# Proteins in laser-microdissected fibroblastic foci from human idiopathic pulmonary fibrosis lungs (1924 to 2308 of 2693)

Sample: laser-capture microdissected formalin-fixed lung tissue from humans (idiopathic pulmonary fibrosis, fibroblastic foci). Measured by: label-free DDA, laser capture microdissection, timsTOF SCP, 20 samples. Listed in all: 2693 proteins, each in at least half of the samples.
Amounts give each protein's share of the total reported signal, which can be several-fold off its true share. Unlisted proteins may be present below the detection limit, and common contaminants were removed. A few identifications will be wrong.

rank	gene	name	abundance (ppm)	found in
1924	PPBP	Platelet basic protein	13	19/20
1925	XPO7	Exportin-7	13	16/20
1926	ADSS2	Adenylosuccinate synthetase isozyme 2	13	17/20
1927	MARCKSL1	MARCKS-related protein	13	20/20
1928	NDUFA2	NADH dehydrogenase [ubiquinone] 1 alpha subcomplex subunit 2	13	20/20
1929	HDAC1	Histone deacetylase 1	13	15/20
1930	CD82	CD82 antigen	13	18/20
1931	SDF4	45 kDa calcium-binding protein	13	17/20
1932	GNA13	Guanine nucleotide-binding protein subunit alpha-13	13	18/20
1933	EXOC7	Exocyst complex component 7	12	19/20
1934	SCAMP1	Secretory carrier-associated membrane protein 1	12	19/20
1935	MRPL58	Large ribosomal subunit protein mL62	12	10/20
1936	H2AZ1	Histone H2A.Z	12	19/20
1937	AP1M1	AP-1 complex subunit mu-1	12	17/20
1938	PLXDC2	Plexin domain-containing protein 2	12	16/20
1939	NDUFA13	NADH dehydrogenase [ubiquinone] 1 alpha subcomplex subunit 13	12	20/20
1940	TIAL1	Nucleolysin TIAR	12	17/20
1941	P3H4	Endoplasmic reticulum protein SC65	12	14/20
1942	IPO4	Importin-4	12	10/20
1943	HCCS	Holocytochrome c-type synthase	12	12/20
1944	CXCL12	Stromal cell-derived factor 1	12	16/20
1945	CBX5	Chromobox protein homolog 5	12	17/20
1946	NAGA	Alpha-N-acetylgalactosaminidase	12	20/20
1947	MCTS1	Malignant T-cell-amplified sequence 1	12	18/20
1948	ACAD9	Complex I assembly factor ACAD9, mitochondrial	12	16/20
1949	PLCG2	1-phosphatidylinositol 4,5-bisphosphate phosphodiesterase gamma-2	12	16/20
1950	PYM1	Partner of Y14 and mago	12	19/20
1951	DNAJA1	DnaJ homolog subfamily A member 1	12	19/20
1952	DOCK2	Dedicator of cytokinesis protein 2	12	17/20
1953	RTN3	Reticulon-3	12	20/20
1954	CCDC47	PAT complex subunit CCDC47	12	15/20
1955	SAFB	Scaffold attachment factor B1	12	19/20
1956	TRIOBP	TRIO and F-actin-binding protein	12	20/20
1957	SRM	Spermidine synthase	12	14/20
1958	TBL2	Transducin beta-like protein 2	12	17/20
1959	CORO7	Coronin-7	12	20/20
1960	FHAD1	Forkhead-associated domain-containing protein 1	12	17/20
1961	SNRNP70	U1 small nuclear ribonucleoprotein 70 kDa	12	19/20
1962	RNPS1	RNA-binding protein with serine-rich domain 1	12	17/20
1963	IGFBP7	Insulin-like growth factor-binding protein 7	12	20/20
1964	NPLOC4	Nuclear protein localization protein 4 homolog	12	19/20
1965	UBXN1	UBX domain-containing protein 1	12	20/20
1966	OAT	Ornithine aminotransferase, mitochondrial	12	20/20
1967	RPRD1B	Regulation of nuclear pre-mRNA domain-containing protein 1B	12	18/20
1968	U2AF2	Splicing factor U2AF 65 kDa subunit	12	19/20
1969	PSMD7	26S proteasome non-ATPase regulatory subunit 7	12	17/20
1970	SRCIN1	SRC kinase signaling inhibitor 1	12	15/20
1971	AIMP1	Aminoacyl tRNA synthase complex-interacting multifunctional protein 1	12	18/20
1972	CCDC50	Coiled-coil domain-containing protein 50	12	20/20
1973	HINT2	Adenosine 5'-monophosphoramidase HINT2	12	17/20
1974	HDGFL2	Hepatoma-derived growth factor-related protein 2	12	20/20
1975	C1R	Complement C1r subcomponent	12	18/20
1976	DCLK1	Serine/threonine-protein kinase DCLK1	12	20/20
1977	DNAJC13	DnaJ homolog subfamily C member 13	11	18/20
1978	BAX	Apoptosis regulator BAX	11	20/20
1979	PFDN5	Prefoldin subunit 5	11	17/20
1980	LHPP	Phospholysine phosphohistidine inorganic pyrophosphate phosphatase	11	20/20
1981	HVCN1	Voltage-gated hydrogen channel 1	11	20/20
1982	EIF4E	Eukaryotic translation initiation factor 4E	11	19/20
1983	OCIAD1	OCIA domain-containing protein 1	11	19/20
1984	RAD50	DNA repair protein RAD50	11	16/20
1985	SH3GLB2	Endophilin-B2	11	20/20
1986	U2AF1	Splicing factor U2AF 35 kDa subunit	11	19/20
1987	UBA7	Ubiquitin-like modifier-activating enzyme 7	11	18/20
1988	WDFY1	WD repeat and FYVE domain-containing protein 1	11	19/20
1989	ATP5MK	ATP synthase F(0) complex subunit k, mitochondrial	11	17/20
1990	UCHL3	Ubiquitin carboxyl-terminal hydrolase isozyme L3	11	19/20
1991	HEXA	Beta-hexosaminidase subunit alpha	11	20/20
1992	APPL2	DCC-interacting protein 13-beta	11	12/20
1993	MROH1	Maestro heat-like repeat-containing protein family member 1	11	11/20
1994	RAB8B	Ras-related protein Rab-8B	11	18/20
1995	IMPA2	Inositol monophosphatase 2	11	19/20
1996	SPARC	SPARC	11	17/20
1997	NDUFA12	NADH dehydrogenase [ubiquinone] 1 alpha subcomplex subunit 12	11	20/20
1998	PYGM	Glycogen phosphorylase, muscle form	11	17/20
1999	ADH7	All-trans-retinol dehydrogenase [NAD(+)] ADH7	11	19/20
2000	TMA7B	Translation machinery-associated protein 7B	11	18/20
2001	SEC16A	Protein transport protein Sec16A	11	16/20
2002	NT5E	5'-nucleotidase	11	18/20
2003	ATP5MF	ATP synthase F(0) complex subunit f, mitochondrial	11	17/20
2004	PNN	Pinin	11	17/20
2005	TNS3	Tensin-3	11	16/20
2006	MRPL38	Large ribosomal subunit protein mL38	11	13/20
2007	SNRPD1	Small nuclear ribonucleoprotein Sm D1	11	18/20
2008	ITGA8	Integrin alpha-8	11	18/20
2009	CRK	Adapter molecule crk	11	18/20
2010	CMBL	Carboxymethylenebutenolidase homolog	11	20/20
2011	SFXN1	Sideroflexin-1	11	13/20
2012	FNTA	Protein farnesyltransferase/geranylgeranyltransferase type-1 subunit alpha	11	14/20
2013	COPS7A	COP9 signalosome complex subunit 7a	11	18/20
2014	EPS15	Epidermal growth factor receptor substrate 15	11	17/20
2015	SNX18	Sorting nexin-18	11	20/20
2016	FBP2	Fructose-1,6-bisphosphatase isozyme 2	11	17/20
2017	TMEM263	Transmembrane protein 263	11	16/20
2018	IPO7	Importin-7	11	16/20
2019	BTF3	Transcription factor BTF3	11	18/20
2020	COX7A2	Cytochrome c oxidase subunit 7A2, mitochondrial	11	20/20
2021	SON	Protein SON	11	16/20
2022	PPIL3	Peptidyl-prolyl cis-trans isomerase-like 3	11	17/20
2023	ATG3	Ubiquitin-like-conjugating enzyme ATG3	11	20/20
2024	NDUFB4	NADH dehydrogenase [ubiquinone] 1 beta subcomplex subunit 4	11	20/20
2025	EIF2A	Eukaryotic translation initiation factor 2A	11	16/20
2026	PPP2R5D	Serine/threonine-protein phosphatase 2A 56 kDa regulatory subunit delta isoform	11	18/20
2027	TSC22D1	TSC22 domain family protein 1	11	12/20
2028	SGCB	Beta-sarcoglycan	11	19/20
2029	RAB31	Ras-related protein Rab-31	11	17/20
2030	DYNLL2	Dynein light chain 2, cytoplasmic	11	20/20
2031	STK26	Serine/threonine-protein kinase 26	11	20/20
2032	WASHC2A	WASH complex subunit 2A	11	17/20
2033	CD209	CD209 antigen	11	17/20
2034	NIT1	Deaminated glutathione amidase	11	19/20
2035	MAP2K2	Dual specificity mitogen-activated protein kinase kinase 2	11	19/20
2036	WASF2	Actin-binding protein WASF2	11	17/20
2037	CHMP3	Charged multivesicular body protein 3	11	18/20
2038	EIF1	Eukaryotic translation initiation factor 1	11	19/20
2039	RAB27B	Ras-related protein Rab-27B	11	18/20
2040	DDB2	DNA damage-binding protein 2	11	13/20
2041	SERPINF2	Alpha-2-antiplasmin	10	18/20
2042	ZSCAN18	Zinc finger and SCAN domain-containing protein 18	10	11/20
2043	PDCD4	Programmed cell death protein 4	10	18/20
2044	C11orf96	Uncharacterized protein C11orf96	10	20/20
2045	CLIC2	Chloride intracellular channel protein 2	10	20/20
2046	EVL	Ena/VASP-like protein	10	14/20
2047	UNC45A	Protein unc-45 homolog A	10	19/20
2048	ARHGEF2	Rho guanine nucleotide exchange factor 2	10	17/20
2049	MOB1B	MOB kinase activator 1B	10	20/20
2050	RANBP3	Ran-binding protein 3	10	17/20
2051	LARP1	La-related protein 1	10	14/20
2052	FHL3	Four and a half LIM domains protein 3	10	18/20
2053	ADIPOQ	Adiponectin	10	15/20
2054	PSIP1	PC4 and SFRS1-interacting protein	10	15/20
2055	ADAR	Double-stranded RNA-specific adenosine deaminase	10	14/20
2056	SORD	Sorbitol dehydrogenase	10	19/20
2057	S100A2	Protein S100-A2	10	16/20
2058	LYPLA2	Acyl-protein thioesterase 2	10	19/20
2059	TCEA1	Transcription elongation factor A protein 1	10	17/20
2060	DPY30	Protein dpy-30 homolog	10	17/20
2061	PSMD8	26S proteasome non-ATPase regulatory subunit 8	10	15/20
2062	CEP135	Centrosomal protein of 135 kDa	10	12/20
2063	PPP1CA	Serine/threonine-protein phosphatase PP1-alpha catalytic subunit	10	17/20
2064	DNAJC5	DnaJ homolog subfamily C member 5	10	19/20
2065	SEPTIN5	Septin-5	10	17/20
2066	IGF2R	Cation-independent mannose-6-phosphate receptor	10	20/20
2067	LSM3	U6 snRNA-associated Sm-like protein LSm3	10	20/20
2068	LSM7	U6 snRNA-associated Sm-like protein LSm7	10	19/20
2069	SNRPF	Small nuclear ribonucleoprotein F	10	16/20
2070	MIA3	Transport and Golgi organization protein 1 homolog	10	11/20
2071	NCK1	SH2/SH3 adapter protein NCK1	9.9	19/20
2072	TAP1	Antigen peptide transporter 1	9.9	19/20
2073	ELMO1	Engulfment and cell motility protein 1	9.9	19/20
2074	NRAS	GTPase NRas	9.9	18/20
2075	LETM1	Mitochondrial proton/calcium exchanger protein	9.8	10/20
2076	NAXE	NAD(P)H-hydrate epimerase	9.8	19/20
2077	VPS26B	Vacuolar protein sorting-associated protein 26B	9.8	15/20
2078	SPAG9	C-Jun-amino-terminal kinase-interacting protein 4	9.8	16/20
2079	IGHV3-74	Immunoglobulin heavy variable 3-74	9.7	20/20
2080	PCBD1	Pterin-4-alpha-carbinolamine dehydratase	9.7	20/20
2081	TRAP1	Heat shock protein 75 kDa, mitochondrial	9.7	17/20
2082	STIM1	Stromal interaction molecule 1	9.7	15/20
2083	ERLIN1	Erlin-1	9.7	19/20
2084	ATXN10	Ataxin-10	9.7	18/20
2085	VPS36	Vacuolar protein-sorting-associated protein 36	9.7	18/20
2086	SNRPB2	U2 small nuclear ribonucleoprotein B''	9.7	17/20
2087	NRP1	Neuropilin-1	9.7	20/20
2088	SRPRA	Signal recognition particle receptor subunit alpha	9.7	14/20
2089	VTI1B	Vesicle transport through interaction with t-SNAREs homolog 1B	9.7	14/20
2090	NUP62	Nuclear pore glycoprotein p62	9.6	17/20
2091	BBS7	BBSome complex member BBS7	9.6	14/20
2092	SLC34A2	Sodium-dependent phosphate transport protein 2B	9.6	18/20
2093	PDPR	Pyruvate dehydrogenase phosphatase regulatory subunit, mitochondrial	9.6	19/20
2094	PTK2	Focal adhesion kinase 1	9.6	20/20
2095	GSTT1	Glutathione S-transferase theta-1	9.6	19/20
2096	HAAO	3-hydroxyanthranilate 3,4-dioxygenase	9.5	18/20
2097	NAXD	ATP-dependent (S)-NAD(P)H-hydrate dehydratase	9.5	19/20
2098	NIPSNAP3A	Protein NipSnap homolog 3A	9.5	19/20
2099	FAM107B	Protein FAM107B	9.5	19/20
2100	CPSF7	Cleavage and polyadenylation specificity factor subunit 7	9.5	18/20
2101	CTSS	Cathepsin S	9.5	18/20
2102	CHMP1B	Charged multivesicular body protein 1b	9.5	19/20
2103	LPCAT2	Lysophosphatidylcholine acyltransferase 2	9.5	20/20
2104	EVPL	Envoplakin	9.5	16/20
2105	AIF1L	Allograft inflammatory factor 1-like	9.4	16/20
2106	TXNDC12	Thioredoxin domain-containing protein 12	9.4	19/20
2107	ARL8A	ADP-ribosylation factor-like protein 8A	9.4	16/20
2108	PTPA	Serine/threonine-protein phosphatase 2A activator	9.4	18/20
2109	PPP1R14A	Protein phosphatase 1 regulatory subunit 14A	9.4	18/20
2110	CBX8	Chromobox protein homolog 8	9.4	13/20
2111	CILP2	Cartilage intermediate layer protein 2	9.4	17/20
2112	DIAPH2	Protein diaphanous homolog 2	9.4	18/20
2113	COPE	Coatomer subunit epsilon	9.3	12/20
2114	ARL1	ADP-ribosylation factor-like protein 1	9.3	17/20
2115	PGM3	Phosphoacetylglucosamine mutase	9.3	14/20
2116	POLDIP3	Polymerase delta-interacting protein 3	9.3	13/20
2117	PPP1R13L	RelA-associated inhibitor	9.2	19/20
2118	PCYT1A	Choline-phosphate cytidylyltransferase A	9.2	18/20
2119	NQO2	Ribosyldihydronicotinamide dehydrogenase [quinone]	9.2	17/20
2120	ABCF2	ATP-binding cassette sub-family F member 2	9.2	20/20
2121	GNAI1	Guanine nucleotide-binding protein G(i) subunit alpha-1	9.2	19/20
2122	SHANK3	SH3 and multiple ankyrin repeat domains protein 3	9.2	11/20
2123	MICAL2	[F-actin]-monooxygenase MICAL2	9.2	14/20
2124	PLOD2	Procollagen-lysine,2-oxoglutarate 5-dioxygenase 2	9.1	14/20
2125	PCCB	Propionyl-CoA carboxylase beta chain, mitochondrial	9.1	18/20
2126	TRA2A	Transformer-2 protein homolog alpha	9.1	20/20
2127	UBLCP1	Ubiquitin-like domain-containing CTD phosphatase 1	9.1	15/20
2128	ACAN	Aggrecan core protein	9.1	15/20
2129	PSPC1	Paraspeckle component 1	9.1	17/20
2130	EEFSEC	Selenocysteine-specific elongation factor	9.1	17/20
2131	ARFGAP3	ADP-ribosylation factor GTPase-activating protein 3	9	13/20
2132	ARPIN	Arpin	9	20/20
2133	NELFB	Negative elongation factor B	9	13/20
2134	DRG1	Developmentally-regulated GTP-binding protein 1	8.9	18/20
2135	CDK5RAP3	CDK5 regulatory subunit-associated protein 3	8.9	14/20
2136	PSMB10	Proteasome subunit beta type-10	8.9	19/20
2137	PRMT5	Protein arginine N-methyltransferase 5	8.9	20/20
2138	ARFGEF1	Brefeldin A-inhibited guanine nucleotide-exchange protein 1	8.8	14/20
2139	AIP	AH receptor-interacting protein	8.8	18/20
2140	DNAJB2	DnaJ homolog subfamily B member 2	8.8	19/20
2141	RBBP9	Serine hydrolase RBBP9	8.8	18/20
2142	PPP1CC	Serine/threonine-protein phosphatase PP1-gamma catalytic subunit	8.8	18/20
2143	GPS1	COP9 signalosome complex subunit 1	8.7	12/20
2144	NDUFA7	NADH dehydrogenase [ubiquinone] 1 alpha subcomplex subunit 7	8.7	19/20
2145	KGD4	Alpha-ketoglutarate dehydrogenase component 4	8.7	17/20
2146	STX4	Syntaxin-4	8.7	14/20
2147	PPM1G	Protein phosphatase 1G	8.7	19/20
2148	GOLGB1	Golgin subfamily B member 1	8.7	16/20
2149	ATXN2L	Ataxin-2-like protein	8.7	16/20
2150	PLBD1	Phospholipase B-like 1	8.7	18/20
2151	GNB4	Guanine nucleotide-binding protein subunit beta-4	8.7	18/20
2152	TM9SF3	Transmembrane 9 superfamily member 3	8.7	12/20
2153	EPN1	Epsin-1	8.6	16/20
2154	HTRA1	Serine protease HTRA1	8.6	18/20
2155	TIMP2	Metalloproteinase inhibitor 2	8.6	10/20
2156	PRKCD	Protein kinase C delta type	8.6	18/20
2157	CAD	Multifunctional protein CAD	8.6	15/20
2158	SCGB2A1	Mammaglobin-B	8.5	20/20
2159	RER1	Protein RER1	8.5	15/20
2160	GLB1	Beta-galactosidase	8.5	19/20
2161	EPDR1	Mammalian ependymin-related protein 1	8.5	17/20
2162	SLC35B2	Adenosine 3'-phospho 5'-phosphosulfate transporter 1	8.5	15/20
2163	MOV10	Helicase MOV-10	8.5	16/20
2164	RPRD2	Regulation of nuclear pre-mRNA domain-containing protein 2	8.5	11/20
2165	RBM12	RNA-binding protein 12	8.5	19/20
2166	ADNP	Activity-dependent neuroprotector homeobox protein	8.5	15/20
2167	CDS2	Phosphatidate cytidylyltransferase 2	8.4	19/20
2168	UBAP2L	Ubiquitin-associated protein 2-like	8.4	17/20
2169	SMARCA2	SWI/SNF-related matrix-associated actin-dependent regulator of chromatin subfamily A member 2	8.4	19/20
2170	HK3	Hexokinase-3	8.4	15/20
2171	HSD17B8	(3R)-3-hydroxyacyl-CoA dehydrogenase	8.4	14/20
2172	DTD1	D-aminoacyl-tRNA deacylase 1	8.3	20/20
2173	SPTB	Spectrin beta chain, erythrocytic	8.3	15/20
2174	NAA10	N-alpha-acetyltransferase 10	8.3	20/20
2175	TSNAX	Translin-associated protein X	8.3	14/20
2176	HMGB3	High mobility group protein B3	8.3	18/20
2177	DMBT1	Scavenger receptor cysteine-rich domain-containing protein DMBT1	8.3	19/20
2178	SERPINB5	Serpin B5	8.3	15/20
2179	UBA3	NEDD8-activating enzyme E1 catalytic subunit	8.2	16/20
2180	EIF3K	Eukaryotic translation initiation factor 3 subunit K	8.2	17/20
2181	BAG3	BAG family molecular chaperone regulator 3	8.2	17/20
2182	CRYBG1	Beta/gamma crystallin domain-containing protein 1	8.2	11/20
2183	UBR4	E3 ubiquitin-protein ligase UBR4	8.2	17/20
2184	MYG1	MYG1 exonuclease	8.2	14/20
2185	IL1RN	Interleukin-1 receptor antagonist protein	8.1	10/20
2186	EEF1E1	Eukaryotic translation elongation factor 1 epsilon-1	8.1	16/20
2187	PTGS1	Prostaglandin G/H synthase 1	8.1	18/20
2188	CIAPIN1	Anamorsin	8.1	17/20
2189	NAPG	Gamma-soluble NSF attachment protein	8.1	16/20
2190	PTGDS	Prostaglandin-H2 D-isomerase	8.1	17/20
2191	PAPSS2	Bifunctional 3'-phosphoadenosine 5'-phosphosulfate synthase 2	8.1	14/20
2192	TMTC3	Protein O-mannosyl-transferase TMTC3	8.1	13/20
2193	LAMTOR2	Ragulator complex protein LAMTOR2	8.1	18/20
2194	ZMPSTE24	CAAX prenyl protease 1 homolog	8	20/20
2195	SPTA1	Spectrin alpha chain, erythrocytic 1	8	15/20
2196	GMFB	Glia maturation factor beta	8	13/20
2197	SEC24B	Protein transport protein Sec24B	8	17/20
2198	HIGD1A	HIG1 domain family member 1A, mitochondrial	8	18/20
2199	CUL4A	Cullin-4A	8	17/20
2200	MOB2	MOB kinase activator 2	7.9	15/20
2201	SNAP29	Synaptosomal-associated protein 29	7.9	20/20
2202	GPD2	Glycerol-3-phosphate dehydrogenase, mitochondrial	7.9	17/20
2203	CPQ	Carboxypeptidase Q	7.9	18/20
2204	SAMM50	Sorting and assembly machinery component 50 homolog	7.9	15/20
2205	CCDC6	Coiled-coil domain-containing protein 6	7.8	14/20
2206	PREP	Prolyl endopeptidase	7.8	13/20
2207	POLR2A	DNA-directed RNA polymerase II subunit RPB1	7.8	15/20
2208	SCGB2A2	Mammaglobin-A	7.8	19/20
2209	MMP14	Matrix metalloproteinase-14	7.8	11/20
2210	FAM98A	Protein FAM98A	7.8	17/20
2211	TAF15	TATA-binding protein-associated factor 2N	7.8	17/20
2212	VPS16	Vacuolar protein sorting-associated protein 16 homolog	7.8	11/20
2213	AAK1	AP2-associated protein kinase 1	7.7	17/20
2214	GLA	Alpha-galactosidase A	7.7	16/20
2215	SNX27	Sorting nexin-27	7.7	19/20
2216	HACD2	Very-long-chain (3R)-3-hydroxyacyl-CoA dehydratase 2	7.7	13/20
2217	HNRNPAB	Heterogeneous nuclear ribonucleoprotein A/B	7.7	17/20
2218	HSPA12A	Heat shock 70 kDa protein 12A	7.7	17/20
2219	CAB39	Calcium-binding protein 39	7.7	19/20
2220	HLA-DPA1	HLA class II histocompatibility antigen, DP alpha 1 chain	7.7	17/20
2221	F9	Coagulation factor IX	7.7	17/20
2222	LACTB	Serine beta-lactamase-like protein LACTB, mitochondrial	7.7	18/20
2223	PLBD2	Putative phospholipase B-like 2	7.7	15/20
2224	AP1G1	AP-1 complex subunit gamma-1	7.7	13/20
2225	ACAA1	3-ketoacyl-CoA thiolase, peroxisomal	7.6	13/20
2226	CD276	CD276 antigen	7.6	12/20
2227	RANBP2	E3 SUMO-protein ligase RanBP2	7.6	12/20
2228	CLIP1	CAP-Gly domain-containing linker protein 1	7.6	13/20
2229	PRCP	Lysosomal Pro-X carboxypeptidase	7.6	20/20
2230	DUT	Deoxyuridine 5'-triphosphate nucleotidohydrolase, mitochondrial	7.6	19/20
2231	ADK	Adenosine kinase	7.6	12/20
2232	GIMAP1	GTPase IMAP family member 1	7.6	18/20
2233	COL4A3	Collagen alpha-3(IV) chain	7.6	15/20
2234	SNRPN	Small nuclear ribonucleoprotein-associated protein N	7.5	20/20
2235	XRN2	5'-3' exoribonuclease 2	7.5	18/20
2236	USP15	Ubiquitin carboxyl-terminal hydrolase 15	7.5	20/20
2237	RPS4Y1	Small ribosomal subunit protein eS4, Y isoform 1	7.4	12/20
2238	APOBR	Apolipoprotein B receptor	7.4	18/20
2239	HSD17B11	Estradiol 17-beta-dehydrogenase 11	7.4	15/20
2240	MPRIP	Myosin phosphatase Rho-interacting protein	7.4	16/20
2241	PPIL1	Peptidyl-prolyl cis-trans isomerase-like 1	7.4	16/20
2242	CBR3	Carbonyl reductase [NADPH] 3	7.4	17/20
2243	PRPF6	Pre-mRNA-processing factor 6	7.4	19/20
2244	SLC2A1	Solute carrier family 2, facilitated glucose transporter member 1	7.4	19/20
2245	PRF1	Perforin-1	7.4	13/20
2246	MYO18A	Unconventional myosin-XVIIIa	7.4	13/20
2247	ETFDH	Electron transfer flavoprotein-ubiquinone oxidoreductase, mitochondrial	7.3	14/20
2248	FMNL1	Formin-like protein 1	7.3	16/20
2249	LSM2	U6 snRNA-associated Sm-like protein LSm2	7.3	16/20
2250	SRSF5	Serine/arginine-rich splicing factor 5	7.3	16/20
2251	CASP1	Caspase-1	7.3	18/20
2252	AP3S1	AP-3 complex subunit sigma-1	7.2	14/20
2253	JPT2	Jupiter microtubule associated homolog 2	7.2	13/20
2254	MGAT1	Alpha-1,3-mannosyl-glycoprotein 2-beta-N-acetylglucosaminyltransferase	7.2	17/20
2255	SSH3	Protein phosphatase Slingshot homolog 3	7.2	17/20
2256	SLTM	SAFB-like transcription modulator	7.2	17/20
2257	SEC11C	Signal peptidase complex catalytic subunit SEC11C	7.2	16/20
2258	COPS6	COP9 signalosome complex subunit 6	7.2	12/20
2259	CDH5	Cadherin-5	7.2	16/20
2260	HSBP1	Heat shock factor-binding protein 1	7.2	17/20
2261	LBR	Delta(14)-sterol reductase LBR	7.2	17/20
2262	BPNT2	Golgi-resident adenosine 3',5'-bisphosphate 3'-phosphatase	7.2	17/20
2263	SLC30A7	Zinc transporter 7	7.1	16/20
2264	PPP2R5E	Serine/threonine-protein phosphatase 2A 56 kDa regulatory subunit epsilon isoform	7.1	12/20
2265	FIS1	Mitochondrial fission 1 protein	7	11/20
2266	GSK3B	Glycogen synthase kinase-3 beta	7	16/20
2267	GNS	N-acetylglucosamine-6-sulfatase	7	15/20
2268	STAU1	Double-stranded RNA-binding protein Staufen homolog 1	7	17/20
2269	ENPEP	Glutamyl aminopeptidase	7	14/20
2270	DNAH12	Dynein axonemal heavy chain 12	6.9	10/20
2271	FBN2	Fibrillin-2	6.9	13/20
2272	PBDC1	Protein PBDC1	6.9	16/20
2273	RBPMS	RNA-binding protein with multiple splicing	6.9	18/20
2274	GOLGA3	Golgin subfamily A member 3	6.9	18/20
2275	DNAJA2	DnaJ homolog subfamily A member 2	6.9	17/20
2276	IGKV2-30	Immunoglobulin kappa variable 2-30	6.9	18/20
2277	SEC23IP	SEC23-interacting protein	6.9	15/20
2278	SORT1	Sortilin	6.9	14/20
2279	NUMB	Protein numb homolog	6.9	16/20
2280	MTARC2	Mitochondrial amidoxime reducing component 2	6.9	15/20
2281	SEMA4C	Semaphorin-4C	6.8	11/20
2282	SYAP1	Synapse-associated protein 1	6.8	17/20
2283	NDUFB3	NADH dehydrogenase [ubiquinone] 1 beta subcomplex subunit 3	6.8	12/20
2284	NCSTN	Nicastrin	6.8	17/20
2285	UBE2V2	Ubiquitin-conjugating enzyme E2 variant 2	6.8	13/20
2286	WASL	Actin nucleation-promoting factor WASL	6.8	15/20
2287	SRRT	Serrate RNA effector molecule homolog	6.8	15/20
2288	PPP1R2	Protein phosphatase inhibitor 2	6.8	14/20
2289	HMOX2	Heme oxygenase 2	6.8	13/20
2290	IGHV3-64D	Immunoglobulin heavy variable 3-64D	6.8	16/20
2291	NDUFV2	NADH dehydrogenase [ubiquinone] flavoprotein 2, mitochondrial	6.8	16/20
2292	NEK6	Serine/threonine-protein kinase Nek6	6.7	14/20
2293	HMGCL	Hydroxymethylglutaryl-CoA lyase, mitochondrial	6.7	14/20
2294	PURB	Transcriptional regulator protein Pur-beta	6.7	19/20
2295	HDGFL3	Hepatoma-derived growth factor-related protein 3	6.7	17/20
2296	SMARCA5	SWI/SNF-related matrix-associated actin-dependent regulator of chromatin subfamily A member 5	6.7	13/20
2297	RGN	Regucalcin	6.7	15/20
2298	NAE1	NEDD8-activating enzyme E1 regulatory subunit	6.7	18/20
2299	GTF2F2	General transcription factor IIF subunit 2	6.7	19/20
2300	CRP	C-reactive protein	6.6	13/20
2301	FDXR	NADPH:adrenodoxin oxidoreductase, mitochondrial	6.6	15/20
2302	CHI3L1	Chitinase-3-like protein 1	6.6	13/20
2303	TMX4	Thioredoxin-related transmembrane protein 4	6.6	13/20
2304	HYI	Putative hydroxypyruvate isomerase	6.6	17/20
2305	ZNF207	BUB3-interacting and GLEBS motif-containing protein ZNF207	6.6	18/20
2306	MICAL1	[F-actin]-monooxygenase MICAL1	6.6	20/20
2307	CLPP	ATP-dependent Clp protease proteolytic subunit, mitochondrial	6.5	17/20
2308	EIF2B4	Translation initiation factor eIF2B subunit delta	6.5	17/20